## PF3D7_1247500 – serine/threonine protein kinase, putative in Plasmodium falciparum

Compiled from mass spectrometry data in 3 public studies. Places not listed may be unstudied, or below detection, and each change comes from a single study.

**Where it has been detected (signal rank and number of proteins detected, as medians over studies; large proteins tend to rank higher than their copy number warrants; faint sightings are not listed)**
* gametocytes; #1900 of 4300 (1 study)
* cultured cells; #2800 of 4100 (1 study)
* asexual blood stage (Plasmodium falciparum with Homo sapiens); #4000 of 5900 (1 study)

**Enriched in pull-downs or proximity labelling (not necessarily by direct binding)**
* streptavidin pull-downs from asynchronous blood-stage Plasmodium falciparum parasites with endogenously tagged AP1 mu subunit and C-terminally fused miniTurbo; rapalog vs no rapalog (C-terminal miniTurbo): 7.3-fold (n=2)
* streptavidin pull-downs from asynchronous blood-stage Plasmodium falciparum parasites with endogenously tagged AP1 mu subunit and N-terminally fused miniTurbo; rapalog vs no rapalog (N-terminal miniTurbo): 9.7-fold (n=2)
* streptavidin pull-downs from asynchronous blood-stage Plasmodium falciparum parasites with endogenously tagged AP4 mu subunit and C-terminally fused miniTurbo; rapalog vs no rapalog (C-terminal miniTurbo): 2.2-fold (n=2)
* streptavidin pull-downs from asynchronous blood-stage Plasmodium falciparum parasites with endogenously tagged AP4 mu subunit and N-terminally fused miniTurbo; rapalog vs no rapalog (N-terminal miniTurbo): 2.4-fold (n=2)